Dock8 (Dedicator of cytokinesis protein 8) in Mus musculus

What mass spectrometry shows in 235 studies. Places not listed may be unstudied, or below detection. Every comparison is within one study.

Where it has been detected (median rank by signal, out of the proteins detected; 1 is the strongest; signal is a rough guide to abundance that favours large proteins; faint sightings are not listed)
activated CD4+ T cells [#100 of 4600 (2 studies, 78 to 130)]
blood myeloid cells [#130 of 6000 (1 study)]
Th2 cells [#220 of 7200 (2 studies, 120 to 320)]
B cells [#250 of 6000 (3 studies, 200 to 280)]
lymph node T cells [#310 of 7000 (1 study)]
spleen B cells [#310 of 5900 (2 studies, 280 to 340)]
naive CD4+ T cells [#250 of 3500 (4 studies, 97 to 570)]
corpus callosum [#290 of 4500 (1 study)]
blood basophils [#280 of 3700 (1 study)]
bone marrow inflammatory monocytes [#400 of 6700 (1 study)]
AML cells [#390 of 5600 (1 study)]
N9 microglia [#420 of 6300 (1 study)]
activated B cells [#490 of 7800 (2 studies, 300 to 690)]
lung neutrophils [#380 of 4000 (2 studies, 310 to 440)]
bone marrow neutrophils [#390 of 4000 (3 studies, 190 to 660)]
bone marrow pro/pre-B cells [#400 of 4200 (1 study)]
preosteoclasts [#490 of 5600 (1 study)]
cytotoxic T cells [#560 of 6600 (5 studies, 520 to 680)]
bone marrow monocytes [#480 of 4100 (1 study)]
induced regulatory T cells [#480 of 3800 (1 study)]
T-cell blasts [#510 of 4100 (1 study)]
naive CD8+ T cells [#560 of 4700 (2 studies, 530 to 580)]
Th17 cells [#550 of 4600 (2 studies, 130 to 970)]
lineage-negative bone marrow cells [#520 of 4000 (1 study)]
spleen T cells [#490 of 3300 (1 study)]
blood progenitor cells [#790 of 8300 (1 study)]
splenic red pulp macrophages [#700 of 6400 (1 study)]
Ba/F3 cells [#640 of 4900 (3 studies, 470 to 670)]
CD4+ T cells [#710 of 6100 (9 studies, middle half 400 to 810)]
T cells [#660 of 5100 (4 studies, 240 to 1100)]
alveolar macrophages [#650 of 4000 (1 study)]
dendritic cells [#240 of 560 (1 study)]
activated splenocytes [#790 of 5000 (1 study)]
thymus [#980 of 7800 (3 studies, 580 to 1100)]
MutuDC cells [#900 of 6400 (1 study)]
natural killer cells [#780 of 4600 (2 studies, 440 to 1100)]
peritoneal exudate cells [#820 of 4700 (1 study)]
peritoneal mast cells [#820 of 4700 (1 study)]
visceral adipose tissue [#1100 of 8700 (1 study)]
spinal cord macrophages [#1200 of 8400 (1 study)]
CD8+ T cells [#1000 of 6500 (15 studies, middle half 570 to 1300)]
Hoxb8-FL cells [#680 of 2600 (1 study)]
fetal liver HSPCs [#850 of 3800 (1 study)]
synovial fluid [#650 of 2000 (1 study)]
subcutaneous adipose tissue [#1400 of 8700 (1 study)]
marginal zone B cells [#1000 of 4900 (1 study)]
splenic marginal zone B cells [#1000 of 4900 (1 study)]
spleen [#1200 of 6300 (12 studies, middle half 740 to 1800)]
bone marrow-derived macrophages [#1100 of 5100 (11 studies, middle half 530 to 1700)]
Hoxb8-derived neutrophils [#980 of 3900 (1 study)]
leukemia stem cells [#1300 of 6100 (2 studies, 760 to 1700)]
Hoxb8-derived macrophages [#1200 of 5100 (2 studies, 880 to 1400)]
immortalized macrophages [#990 of 3400 (2 studies, 850 to 1100)]
γδT17 cells [#1300 of 6100 (1 study)]
mast cells [#1400 of 6600 (1 study)]
forearm bone [#1400 of 6400 (1 study)]
splenic CD4+ T cells [#740 of 1700 (1 study)]
calvaria [#1200 of 4600 (1 study)]
pelvis [#1400 of 6100 (1 study)]
glomeruli [#1800 of 9700 (1 study)]
femur [#1500 of 6200 (1 study)]
osteoclasts [#1100 of 3400 (1 study)]
bone marrow [#1300 of 4400 (4 studies, 700 to 1800)]
monocytic MDSCs [#860 of 1900 (1 study)]
cultured microglia [#1700 of 7000 (1 study)]
J774A.1 cells [#1600 of 5900 (1 study)]
microglia [#1600 of 6000 (9 studies, middle half 1200 to 1700)]
dorsal root ganglion macrophages [#880 of 1900 (1 study)]
preMegE bone marrow progenitors [#1400 of 4200 (1 study)]
pre-B cells [#1200 of 3000 (2 studies, 990 to 1300)]
bone marrow-derived dendritic cells [#1100 of 2900 (2 studies, 1100 to 1200)]
Hoxb8 progenitor cells [#1500 of 4800 (1 study)]
macrophages [#1700 of 5500 (2 studies, 1400 to 1900)]
peritoneal macrophages [#1900 of 6800 (1 study)]
activated T cells [#1100 of 2300 (1 study)]
bone marrow-derived dendritic cells (Mus musculus with Murine coronavirus) [#1200 of 2600 (1 study)]
BMA3.1A7 cells [#1900 of 5500 (1 study)]
hematopoietic progenitor cells [#2100 of 6600 (1 study)]
liver-recruited macrophages [#1800 of 4600 (1 study)]
cortical GFP-negative cells [#1800 of 4700 (1 study)]
kidney glomerulus [#2500 of 8800 (1 study)]
immortalized bone marrow-derived macrophages [#2000 of 5100 (3 studies, 600 to 2700)]
IMG microglial cells [#2400 of 7700 (2 studies, 2200 to 2700)]
cortical astrocytes [#2300 of 6500 (1 study)]
preCFU-E bone marrow progenitors [#1900 of 4400 (1 study)]
jejunum [#2600 of 7600 (2 studies, 1500 to 3600)]
RAW264.7 cells [#2200 of 5300 (3 studies, 990 to 2300)]
gonadal white adipocytes [#2600 of 7600 (1 study)]
saliva [#1600 of 2700 (1 study)]
pancreatic islets [#2800 of 8500 (2 studies, 1300 to 4300)]
cortical thymic epithelial cells [#1700 of 2900 (1 study)]
RAW264.7 cells (Mus musculus with Streptococcus suis) [#1800 of 2800 (1 study)]
lung [#2700 of 6300 (14 studies, middle half 2400 to 3200)]
brown adipose tissue [#2800 of 6300 (2 studies, 2300 to 3300)]
epididymal white adipose tissue [#2600 of 5500 (2 studies, 2100 to 3200)]
podocytes [#2800 of 5500 (2 studies, 2000 to 3600)]
primary myoblasts [#3000 of 6000 (1 study)]
mesangial cells [#2300 of 3500 (1 study)]
kidney [#3200 of 5900 (14 studies, middle half 2700 to 3800)]
ileum [#3300 of 6100 (1 study)]
intestine [#3400 of 6200 (2 studies, 2300 to 4400)]
BV-2 cells [#3400 of 6200 (3 studies, 2200 to 3800)]
NIH-3T3 cells [#3600 of 6800 (3 studies, 1300 to 4100)]
colon epithelial cells [#3800 of 7300 (2 studies, 3400 to 4100)]
lung tumor [#3300 of 5500 (1 study)]
glomerulus [#3500 of 6100 (3 studies, 2200 to 4100)]
kidney tubules [#3500 of 6100 (2 studies, 3500 to 3600)]
liver sinusoidal endothelial cells [#3700 of 6500 (1 study)]
thoracic aorta [#4100 of 7900 (1 study)]
muscle stem cells [#3900 of 6900 (1 study)]
bEnd.3 cells [#3400 of 5300 (2 studies, 3300 to 3500)]
colon [#4400 of 8800 (3 studies, 3500 to 5900)]
stomach [#4400 of 8000 (2 studies, 3300 to 5600)]
proximal colon [#3800 of 5900 (1 study)]
liver [#4100 of 6800 (15 studies, middle half 3300 to 4700)]
distal colon [#4100 of 6000 (1 study)]
paw skin [#4400 of 6900 (2 studies, 4300 to 4600)]
small intestine [#4500 of 6900 (1 study)]
heart [#4400 of 6500 (3 studies, 3100 to 5000)]
C2C12 cells [#4900 of 7200 (1 study)]
testis [#5300 of 7900 (2 studies, 3300 to 7300)]

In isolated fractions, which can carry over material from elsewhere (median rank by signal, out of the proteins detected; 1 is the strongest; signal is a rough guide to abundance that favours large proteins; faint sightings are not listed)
splenic dendritic cells, plasma membrane [#29 of 1400 (1 study)]
T-cell blasts, T-cell immunological synaptosomes [#89 of 3300 (1 study)]
spleen, integral membranes [#140 of 2200 (1 study)]
cytotoxic T cells, extracellular vesicles [#220 of 1100 (2 studies, 110 to 340)]
J774 macrophages, light membranes [#420 of 3100 (1 study)]
T-cell blasts, exosomes [#420 of 3100 (1 study)]
bone marrow, cytoplasm [#890 of 7300 (1 study)]
gonadal white adipocytes, culture medium [#880 of 6900 (1 study)]
bone marrow neutrophils, neutrophil extracellular traps [#850 of 4600 (1 study)]
stem cells, chromatin [#1000 of 4600 (1 study)]
bone marrow, membranes [#1900 of 8500 (1 study)]

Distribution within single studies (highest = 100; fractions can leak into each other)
podocytes 100, mesangial cells 50, glomerular endothelial cells 23
thymus 100, spleen 39, lung 7
cultured microglia 100, microglia 45, BV-2 cells 21
kidney 100, brain 61, liver 53
bone marrow 100, spleen 75, lung 36, small intestine 23, down to brain 7

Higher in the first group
MYCi361 vs untreated, both activated — primary B cells from mouse lymph nodes — 1.5× (n=3)
TLR9 ligand added vs none, in wild-type B cells stimulated with anti-IgM and anti-CD40 — splenic CD23+ B cells from mice, purified and stimulated in vitro — 1.3× (n=4)
TLR9 ligand added vs none, in Rock1 knockout B cells stimulated with anti-IgM and anti-CD40 — splenic CD23+ B cells from mice, purified and stimulated in vitro — 1.5× (n=4)
day 4 neutrophils vs day 0 progenitors, control cells — neutrophils differentiated from mouse Hoxb8 cells for 4 days vs mouse Hoxb8 cell-derived progenitors, before differentiation — 2× (n=3)
4 weeks vs 1 week of age — kidney of C57BL/6J mice — 2× (n=10)
cerulein-induced acute pancreatitis vs sham — pancreas of mice — 2.2× (n=6)
Pkp2 conditional knockout vs control — right ventricle of mice — 1.4× (n=5)
4 weeks vs 1 week of age — spleen of C57BL/6J mice — 2.4× (n=10)
high-fat diet vs control diet — visceral white adipose tissue of adult male C57BL/6 mice — 3.9× (n=6)

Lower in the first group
LPS + IL-4 stimulation vs naive — primary B cells from mouse lymph nodes, activated in culture — 1.8× (n=3)
activated vs naive — primary B cells from mouse lymph nodes — 2.3× (n=3)
anti-CD40 + IL-4 (40 h) vs naive — B cells purified from lymph nodes of adult C57BL/6 mice — 1.8× (n=3)
anti-IgM (40 h) vs naive — B cells purified from lymph nodes of adult C57BL/6 mice — 1.6× (n=3)
anti-IgM + anti-CD40 (40 h) vs naive — B cells purified from lymph nodes of adult C57BL/6 mice — 1.9× (n=3)
anti-IgM + anti-CD40 + IL-4 (40 h) vs naive — B cells purified from lymph nodes of adult C57BL/6 mice — 3.3× (n=3)
anti-IgM + IL-4 (40 h) vs naive — B cells purified from lymph nodes of adult C57BL/6 mice — 3.5× (n=3)
leukemia with heterozygous mutant IL7R vs control pro/pre-B cells — sorted CD45-intermediate B220-intermediate IgM-negative pro- and pre-B cell precursors from bone marrow of mice — 1.7× (n=3)
leukemia with homozygous mutant IL7R vs control pro/pre-B cells — sorted CD45-intermediate B220-intermediate IgM-negative pro- and pre-B cell precursors from bone marrow of mice — 2.3× (n=3)
CD3/CD28 stimulation for 48 h vs not stimulated, Foxk1 knockout — CD8+ T cells from wild-type mice — 1.6× (n=4)
wild-type C. rodentium-attached cells (6 dpi) vs uninfected — EpCAM+ colonic epithelial cells sorted from distal colon of C57BL/6 mice — 1.3× (n=3)
lysolecithin lesion at 7 dpi vs no injection — corpus callosum of mice — 4.4× (n=4)
Slc33a1 knockout with empty vector vs Slc33a1 cDNA add-back — Slc33a1 knockout KPK mouse lung cancer cells — 1.9× (n=3)
valinomycin vs vehicle — mouse NIH-3T3 fibroblasts — 1.6× (n=3)
cold (5 °C) vs thermoneutral (30 °C), 3 weeks — subcutaneous white adipose tissue of male C57BL/6J mice — 1.8× (n=5)

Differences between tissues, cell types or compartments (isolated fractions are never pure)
cTECs vs mTECs — Mus musculus — 1.5× higher (n=3)
kidney vs brain — Mus musculus — 1.6× higher (n=2)
kidney vs liver, ZT10 — Mus musculus nuclear extract — 4.4× higher (n=3)
lung vs liver, ZT7 — Mus musculus nuclear extract — 1.7× higher (n=3)
lung vs liver, ZT10 — Mus musculus nuclear extract — 4.9× higher (n=3)
mesangial cells vs endothelial cells — Mus musculus — 2.2× higher (n=5)
pDC vs cDC1 — Mus musculus — 1.6× higher (n=4)
podocytes vs endothelial cells — Mus musculus — 3.3× higher (n=5)
preCFU-E vs preMegE, both wild type — Mus musculus — 1.9× lower (n=3)
TIS vs parental cell lysate — Mus musculus T-cell blasts — 12× higher (n=3)
exosomes vs parental cell lysate — Mus musculus T-cell blasts — 2.3× higher (n=3)
TIS vs parental cell lysate — Mus musculus T-cell blasts — 8.7× higher (n=3)
exosomes vs parental cell lysate — Mus musculus T-cell blasts — 3.4× higher (n=3)
thymus vs spleen — Mus musculus — 2.2× higher (n=3)

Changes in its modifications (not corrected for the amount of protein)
S2097 phosphorylation (Q8C147): ruxolitinib and EPO vs EPO alone, wild-type JAK2 — mouse Ba/F3 pro-B cells expressing JAK2 — 3.9× lower (n=4)
S452 phosphorylation (Q8C147): BVD-523 vs no inhibitor, Erk1 R84S, day 3 — mouse NIH3T3 cell clones stably expressing human Erk1 — 2.6× lower (n=3)
S905 phosphorylation (Q8C147): EPO vs untreated, wild-type JAK2 — mouse Ba/F3 pro-B cells expressing JAK2 — 2.2× higher (n=4)
S905 phosphorylation (Q8C147): Ybx1 shRNA knockdown vs non-targeting shRNA — mouse Ba/F3 pro-B cells expressing JAK2 V617F — 2× higher (n=4)
S905 phosphorylation (Q8C147): 450 mOsm/l medium vs 350 mOsm/l control, both at 37 °C — quiescent primary lung fibroblasts from mice, grown to confluence in culture — 1.5× lower (n=2)
S937 phosphorylation (Q8C147): JAK2 V617F vs wild-type JAK2, both untreated — mouse Ba/F3 pro-B cells expressing JAK2 — quantified only in WT untreated (n=4)
Y938 phosphotyrosine (Q8C147): Fgfr2 lacking exon 18 vs full-length Fgfr2 — mouse NMuMG mammary epithelial cells stably expressing the indicated construct — 3.6× higher (n=3)